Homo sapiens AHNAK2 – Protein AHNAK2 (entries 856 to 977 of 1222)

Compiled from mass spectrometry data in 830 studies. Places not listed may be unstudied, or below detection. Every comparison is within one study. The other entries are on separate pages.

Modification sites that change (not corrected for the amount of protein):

- S1997 phosphorylation (Q8IVF2): 10% serum (10 min) vs untreated [human DLD-1 cells]: 5.6-fold lower (n=4)
- S1997 phosphorylation (Q8IVF2): 10% serum (10 min) vs untreated [human MIA PaCa-2 cells]: 1.7-fold lower (n=4)
- S1997 phosphorylation (Q8IVF2): 10% serum (10 min) vs untreated [human ML-1 cells]: 2.1-fold lower (n=4)
- S1997 phosphorylation (Q8IVF2): vvDD-IL2 vaccinia virus infection vs mock [human PANC-1 pancreatic carcinoma cells]: 2.5-fold lower (n=4)
- S1997 phosphorylation (Q8IVF2): USP7 inhibitor (2 h) vs untreated [human retinal pigment epithelial cells]: 1.7-fold higher (n=3)
- S1997 phosphorylation (Q8IVF2): USP7 inhibitor (4 h) vs untreated [human retinal pigment epithelial cells]: 2.6-fold higher (n=2)
- S1997 phosphorylation (Q8IVF2): DYRK1A(WT)-SFB overexpression vs parental [human RPE-1 retinal pigment epithelial cells]: 1.9-fold higher (n=4)
- S1997 phosphorylation (Q8IVF2): kinase-dead DYRK1A(K188R)-SFB vs wild-type DYRK1A-SFB overexpression [human RPE-1 retinal pigment epithelial cells]: 1.5-fold lower (n=4)
- S2006 phosphorylation (Q8IVF2): HBSS starvation (1 h) vs fed DMEM [human A549 cells]: 3.7-fold higher (n=6)
- S2006 phosphorylation (Q8IVF2): 10% serum (10 min) vs untreated [human MIA PaCa-2 cells]: 8.5-fold lower (n=4)
- S2042 phosphorylation (Q8IVF2): vvDD-IL2 vaccinia virus infection vs mock [human PANC-1 pancreatic carcinoma cells]: 1.6-fold higher (n=4)
- S2078 phosphorylation (Q8IVF2): HBSS starvation (1 h) vs fed DMEM [human A549 cells]: 5.1-fold higher (n=6)
- S2207 phosphorylation (Q8IVF2): 10% serum (10 min) vs untreated [human cardiac myocytes (HCM) in culture]: 3.7-fold higher (n=4)
- S2207 phosphorylation (Q8IVF2): 10% serum (10 min) vs untreated [human HaCaT cells]: 12-fold higher (n=4)
- S2207 phosphorylation (Q8IVF2): vvDD-IL2 vaccinia virus infection vs mock [human PANC-1 pancreatic carcinoma cells]: 2.5-fold higher (n=4)
- S2280 phosphorylation (Q8IVF2): okadaic acid vs untreated [human retinal pigment epithelial cells]: 11-fold higher (n=3)
- S2327 phosphorylation (Q8IVF2): HBSS starvation (1 h) vs fed DMEM [human A549 cells]: 4.9-fold higher (n=6)
- S2327 phosphorylation (Q8IVF2): 10% serum (10 min) vs untreated [human DLD-1 cells]: 5-fold lower (n=4)
- S2327 phosphorylation (Q8IVF2): 10% serum (10 min) vs untreated [human HaCaT cells]: 2.3-fold lower (n=4)
- S2327 phosphorylation (Q8IVF2): vvDD-IL2 vaccinia virus infection vs mock [human PANC-1 pancreatic carcinoma cells]: 1.8-fold lower (n=4)
- S2331 phosphorylation (Q8IVF2): 10% serum (10 min) vs untreated [human HaCaT cells]: 5.2-fold lower (n=4)
- S2336 phosphorylation (Q8IVF2): HBSS starvation (1 h) vs fed DMEM [human A549 cells]: 3.3-fold higher (n=6)
- S2336 phosphorylation (Q8IVF2): 10% serum (10 min) vs untreated [human cardiac myocytes (HCM) in culture]: 1.9-fold lower (n=4)
- S2336 phosphorylation (Q8IVF2): 10% serum (10 min) vs untreated [human DLD-1 cells]: 2.4-fold lower (n=4)
- S2336 phosphorylation (Q8IVF2): MRTX1257 (24 h) vs DMSO [human MIA PaCa-2 pancreatic cancer cells]: 1.4-fold higher (n=4)
- S2336 phosphorylation (Q8IVF2): 10% serum (10 min) vs untreated [human ML-1 cells]: 3-fold lower (n=4)
- S2336 phosphorylation (Q8IVF2): vvDD-IL2 vaccinia virus infection vs mock [human PANC-1 pancreatic carcinoma cells]: 1.8-fold lower (n=4)
- S2353 phosphorylation (Q8IVF2): 10% serum (10 min) vs untreated [human HaCaT cells]: 3-fold higher (n=4)
- S2408 phosphorylation (Q8IVF2): vvDD-IL2 vaccinia virus infection vs mock [human PANC-1 pancreatic carcinoma cells]: 2.8-fold higher (n=4)
- S2501 phosphorylation (Q8IVF2): 10% serum (10 min) vs untreated [human cardiac myocytes (HCM) in culture]: 1.8-fold lower (n=4)
- S2501 phosphorylation (Q8IVF2): 10% serum (10 min) vs untreated [human MIA PaCa-2 cells]: 2.6-fold lower (n=4)
- S2518 phosphorylation (Q8IVF2): okadaic acid vs untreated [human retinal pigment epithelial cells]: 3.3-fold higher (n=3)
- S260 phosphorylation (Q8IVF2): MRTX1257 (24 h) vs DMSO [human MIA PaCa-2 pancreatic cancer cells]: 1.9-fold higher (n=4)
- S260 phosphorylation (Q8IVF2): lapatinib (24 h) vs DMSO [human OE19 oesophageal adenocarcinoma cells]: 2-fold higher (n=3)
- S260 phosphorylation (Q8IVF2): SCF (8 min) vs untreated [human skin-derived mast cells cultured from skin]: 2.2-fold higher (n=3)
- S260 phosphorylation (Q8IVF2): SCF (30 min) vs untreated [human skin-derived mast cells cultured from skin]: 4.4-fold higher (n=3)
- S260 phosphorylation (Q8IVF2): SCF (8 min) vs untreated [human skin-derived mast cells cultured from foreskin tissue]: 2.2-fold higher (n=3)
- S260 phosphorylation (Q8IVF2): SCF (30 min) vs untreated [human skin-derived mast cells cultured from foreskin tissue]: 4.4-fold higher (n=3)
- S260 phosphorylation (Q8IVF2): MRTX1257 (24 h) vs DMSO [human SW837 colorectal cancer cells]: 1.8-fold higher (n=4)
- S260 phosphorylation (Q8IVF2): MRTX1257 (72 h) vs DMSO [human SW837 colorectal cancer cells]: 3.1-fold higher (n=4)
- S2610 phosphorylation (Q8IVF2): 10% serum (10 min) vs untreated [human HaCaT cells]: 13-fold higher (n=4)
- S2635 phosphorylation (Q8IVF2): 10% serum (10 min) vs untreated [human cardiac myocytes (HCM) in culture]: 2.9-fold lower (n=4)
- S2635 phosphorylation (Q8IVF2): okadaic acid vs untreated [human retinal pigment epithelial cells]: 7.7-fold higher (n=3)
- S2666 phosphorylation (Q8IVF2): HBSS starvation (1 h) vs fed DMEM [human A549 cells]: 2.2-fold higher (n=6)
- S2666 phosphorylation (Q8IVF2): 10% serum (10 min) vs untreated [human cardiac myocytes (HCM) in culture]: 2.3-fold lower (n=4)
- S2666 phosphorylation (Q8IVF2): 10% serum (10 min) vs untreated [human HaCaT cells]: 1.9-fold lower (n=4)
- S2666 phosphorylation (Q8IVF2): MRTX1257 (24 h) vs DMSO [human MIA PaCa-2 pancreatic cancer cells]: 2.5-fold higher (n=4)
- S2666 phosphorylation (Q8IVF2): 10% serum (10 min) vs untreated [human MIA PaCa-2 cells]: 2.6-fold lower (n=4)
- S2666 phosphorylation (Q8IVF2): 10% serum (10 min) vs untreated [human ML-1 cells]: 10-fold lower (n=4)
- S2666 phosphorylation (Q8IVF2): vvDD-IL2 vaccinia virus infection vs mock [human PANC-1 pancreatic carcinoma cells]: 1.9-fold lower (n=4)
- S2666 phosphorylation (Q8IVF2): USP7 inhibitor (2 h) vs untreated [human retinal pigment epithelial cells]: 1.5-fold higher (n=3)
- S2666 phosphorylation (Q8IVF2): USP7 inhibitor (4 h) vs untreated [human retinal pigment epithelial cells]: 1.9-fold higher (n=2)
- S2666 phosphorylation (Q8IVF2): okadaic acid vs untreated [human retinal pigment epithelial cells]: 3.6-fold higher (n=3)
- S2666 phosphorylation (Q8IVF2): MRTX1257 (24 h) vs DMSO [human SW837 colorectal cancer cells]: 1.4-fold higher (n=4)
- S2666 phosphorylation (Q8IVF2): MRTX1257 (72 h) vs DMSO [human SW837 colorectal cancer cells]: 1.6-fold higher (n=4)
- S278 phosphorylation (Q8IVF2): kinase-dead DYRK1A(K188R)-SFB vs wild-type DYRK1A-SFB overexpression [human RPE-1 retinal pigment epithelial cells]: 1.8-fold lower (n=4)
- S280 phosphorylation (Q8IVF2): cisplatin for 24 h vs untreated, V5 control cells [human OVCAR5 ovarian cancer cells]: 1.9-fold lower (n=4)
- S280 phosphorylation (Q8IVF2): cisplatin for 24 h vs untreated, V5-CT45 cells [human OVCAR5 ovarian cancer cells]: 2.7-fold lower (n=4)
- S280 phosphorylation (Q8IVF2): DYRK1A(WT)-SFB overexpression vs parental [human RPE-1 retinal pigment epithelial cells]: 1.3-fold higher (n=4)
- S280 phosphorylation (Q8IVF2): differentiated adipocytes (solvent) vs preadipocytes [differentiated human SGBS adipocytes at day 12 vs human SGBS preadipocytes]: 1.6-fold lower (n=4)
- S280 phosphorylation (Q8IVF2): LB-100 (4 µM, 12 h) vs untreated [human SW-480 colorectal adenocarcinoma cells]: 2.2-fold higher (n=4)
- S2800 phosphorylation (Q8IVF2): 10% serum (10 min) vs untreated [human cardiac myocytes (HCM) in culture]: 2.9-fold lower (n=4)
- S281 phosphorylation (Q8IVF2): MRTX1257 (24 h) vs DMSO [human MIA PaCa-2 pancreatic cancer cells]: 1.7-fold higher (n=4)
- S281 phosphorylation (Q8IVF2): DYRK1A(WT)-SFB overexpression vs parental [human RPE-1 retinal pigment epithelial cells]: 1.4-fold higher (n=4)
- S281 phosphorylation (Q8IVF2): MRTX1257 (24 h) vs DMSO [human SW837 colorectal cancer cells]: 1.6-fold higher (n=4)
- S2831 phosphorylation (Q8IVF2): 10% serum (10 min) vs untreated [human cardiac myocytes (HCM) in culture]: 2-fold lower (n=4)
- S2831 phosphorylation (Q8IVF2): 10% serum (10 min) vs untreated [human MIA PaCa-2 cells]: 4.5-fold lower (n=4)
- S2831 phosphorylation (Q8IVF2): vvDD-IL2 vaccinia virus infection vs mock [human PANC-1 pancreatic carcinoma cells]: 1.4-fold lower (n=4)
- S2835 phosphorylation (Q8IVF2): 10% serum (10 min) vs untreated [human cardiac myocytes (HCM) in culture]: 2.2-fold lower (n=4)
- S294 phosphorylation (Q8IVF2): CT45 siRNA vs control siRNA, untreated [human 59M ovarian cancer cells]: 1.6-fold lower (n=4)
- S294 phosphorylation (Q8IVF2): RICTOR shRNA vs scrambled shRNA, both not irradiated [human ACHN kidney cancer cells with RICTOR shRNA vs human ACHN kidney cancer cells with scrambled shRNA]: 2.2-fold lower (n=4)
- S294 phosphorylation (Q8IVF2): RICTOR shRNA vs scrambled shRNA, both after ionizing irradiation [human ACHN kidney cancer cells with RICTOR shRNA vs human ACHN kidney cancer cells with scrambled shRNA]: 2.3-fold lower (n=4)
- S294 phosphorylation (Q8IVF2): monkeypox virus infection (12 h) vs mock [human foreskin fibroblast HFF-1 cells]: 2.2-fold lower (n=5)
- S294 phosphorylation (Q8IVF2): monkeypox virus infection (24 h) vs mock [human foreskin fibroblast HFF-1 cells]: 3-fold lower (n=5)
- S294 phosphorylation (Q8IVF2): DYRK1B-SFB overexpression (doxycycline, 36 h) vs DYRK1B control line [human RPE1 epithelial cells]: 1.6-fold lower (n=2)
- S294 phosphorylation (Q8IVF2): 2 µM rosiglitazone vs solvent control [differentiated human SGBS adipocytes at day 12]: 4.9-fold lower (n=4)
- S294 phosphorylation (Q8IVF2): differentiated adipocytes (solvent) vs preadipocytes [differentiated human SGBS adipocytes at day 12 vs human SGBS preadipocytes]: 4.2-fold higher (n=4)
- S294 phosphorylation (Q8IVF2): MRTX1257 (24 h) vs DMSO [human SW837 colorectal cancer cells]: 1.4-fold higher (n=4)
- S294 phosphorylation (Q8IVF2): MRTX1257 (72 h) vs DMSO [human SW837 colorectal cancer cells]: 1.6-fold higher (n=4)
- S294 phosphorylation (Q8IVF2): 10 µM ALGERNON (72 h) vs untreated [human U251 glioblastoma cells]: 1.7-fold lower (n=4)
- S294 phosphorylation (Q8IVF2): ETC-159 (56 h) vs vehicle [orthotopic xenograft tumours of human HPAF-II pancreatic cancer cells in NSG mice]: 1.6-fold higher (n=5)
- S2940 phosphorylation (Q8IVF2): okadaic acid vs untreated [human retinal pigment epithelial cells]: 1.4-fold higher (n=3)
- S2965 phosphorylation (Q8IVF2): 10% serum (10 min) vs untreated [human cardiac myocytes (HCM) in culture]: 2.9-fold lower (n=4)
- S297 phosphorylation (Q8IVF2): okadaic acid vs untreated [human retinal pigment epithelial cells]: 1.5-fold higher (n=3)
- S297 phosphorylation (Q8IVF2): DYRK1B-SFB overexpression (doxycycline, 36 h) vs DYRK1B control line [human RPE1 epithelial cells]: 1.4-fold lower (n=2)
- S2996 phosphorylation (Q8IVF2): 10% serum (10 min) vs untreated [human ML-1 cells]: 18-fold lower (n=4)
- S3130 phosphorylation (Q8IVF2): 10% serum (10 min) vs untreated [human cardiac myocytes (HCM) in culture]: 2.9-fold lower (n=4)
- S3295 phosphorylation (Q8IVF2): 10% serum (10 min) vs untreated [human cardiac myocytes (HCM) in culture]: 2.9-fold lower (n=4)
- S332 phosphorylation (Q8IVF2): HBSS starvation (1 h) vs fed DMEM [human A549 cells]: 2.1-fold higher (n=6)
- S332 phosphorylation (Q8IVF2): 10% serum (10 min) vs untreated [human HaCaT cells]: 1.8-fold lower (n=4)
- S332 phosphorylation (Q8IVF2): MRTX1257 (24 h) vs DMSO [human MIA PaCa-2 pancreatic cancer cells]: 2-fold higher (n=4)
- S332 phosphorylation (Q8IVF2): vvDD-IL2 vaccinia virus infection vs mock [human PANC-1 pancreatic carcinoma cells]: 1.6-fold lower (n=4)
- S332 phosphorylation (Q8IVF2): okadaic acid vs untreated [human retinal pigment epithelial cells]: 1.4-fold higher (n=3)
- S332 phosphorylation (Q8IVF2): LB-100 (4 µM, 12 h) vs untreated [human SW-480 colorectal adenocarcinoma cells]: 2.4-fold higher (n=4)
- S3343 phosphorylation (Q8IVF2): okadaic acid vs untreated [human retinal pigment epithelial cells]: 4.4-fold higher (n=3)
- S3346 phosphorylation (Q8IVF2): okadaic acid vs untreated [human retinal pigment epithelial cells]: 3.2-fold higher (n=3)
- S337 phosphorylation (Q8IVF2): USP7 inhibitor (2 h) vs untreated [human retinal pigment epithelial cells]: 1.5-fold higher (n=3)
- S337 phosphorylation (Q8IVF2): USP7 inhibitor (4 h) vs untreated [human retinal pigment epithelial cells]: 1.6-fold higher (n=2)
- S337 phosphorylation (Q8IVF2): okadaic acid vs untreated [human retinal pigment epithelial cells]: 1.8-fold higher (n=3)
- S3408 phosphorylation (Q8IVF2): 10% serum (10 min) vs untreated [human cardiac myocytes (HCM) in culture]: 1.6-fold higher (n=4)
- S3408 phosphorylation (Q8IVF2): 10% serum (10 min) vs untreated [human HaCaT cells]: 2.4-fold higher (n=4)
- S3408 phosphorylation (Q8IVF2): Salmonella infection (30 min) vs uninfected [human HCT116 cells]: 4.4-fold higher (n=3)
- S3408 phosphorylation (Q8IVF2): Salmonella infection (2 h) vs uninfected [human HCT116 cells]: 3.3-fold higher (n=3)
- S3408 phosphorylation (Q8IVF2): vvDD-IL2 vaccinia virus infection vs mock [human PANC-1 pancreatic carcinoma cells]: 1.7-fold higher (n=4)
- S3408 phosphorylation (Q8IVF2): USP7 inhibitor (2 h) vs untreated [human retinal pigment epithelial cells]: 1.9-fold higher (n=3)
- S3408 phosphorylation (Q8IVF2): USP7 inhibitor (4 h) vs untreated [human retinal pigment epithelial cells]: 2.3-fold higher (n=2)
- S3408 phosphorylation (Q8IVF2): okadaic acid vs untreated [human retinal pigment epithelial cells]: 3.3-fold higher (n=3)
- S3408 phosphorylation (Q8IVF2): MRTX1257 (72 h) vs DMSO [human SW837 colorectal cancer cells]: 2-fold higher (n=4)
- S3435 phosphorylation (Q8IVF2): okadaic acid vs untreated [human retinal pigment epithelial cells]: 2.2-fold higher (n=3)
- S3460 phosphorylation (Q8IVF2): 10% serum (10 min) vs untreated [human cardiac myocytes (HCM) in culture]: 5.6-fold lower (n=4)
- S348 phosphorylation (Q8IVF2): DYRK1B-SFB overexpression (doxycycline, 36 h) vs DYRK1B control line [human RPE1 epithelial cells]: 4-fold higher (n=2)
- S3482 phosphorylation (Q8IVF2): 10% serum (10 min) vs untreated [human BT-474 cells]: 6.8-fold lower (n=4)
- S3482 phosphorylation (Q8IVF2): 10% serum (10 min) vs untreated [human DLD-1 cells]: 5.6-fold lower (n=4)
- S3482 phosphorylation (Q8IVF2): 10% serum (10 min) vs untreated [human MIA PaCa-2 cells]: 1.7-fold lower (n=4)
- S3482 phosphorylation (Q8IVF2): 10% serum (10 min) vs untreated [human ML-1 cells]: 2.1-fold lower (n=4)
- S3491 phosphorylation (Q8IVF2): HBSS starvation (1 h) vs fed DMEM [human A549 cells]: 3.9-fold higher (n=6)
- S3491 phosphorylation (Q8IVF2): 10% serum (10 min) vs untreated [human cardiac myocytes (HCM) in culture]: 2.3-fold lower (n=4)
- S3495 phosphorylation (Q8IVF2): 10% serum (10 min) vs untreated [human cardiac myocytes (HCM) in culture]: 7.1-fold lower (n=4)
- S3625 phosphorylation (Q8IVF2): 10% serum (10 min) vs untreated [human cardiac myocytes (HCM) in culture]: 2.9-fold lower (n=4)
- S3647 phosphorylation (Q8IVF2): vvDD-IL2 vaccinia virus infection vs mock [human PANC-1 pancreatic carcinoma cells]: 2.1-fold higher (n=4)
- S365 phosphorylation (Q8IVF2): MRTX1257 (24 h) vs DMSO [human MIA PaCa-2 pancreatic cancer cells]: 1.4-fold higher (n=4)
- S365 phosphorylation (Q8IVF2): 10% serum (10 min) vs untreated [human MIA PaCa-2 cells]: 4.1-fold lower (n=4)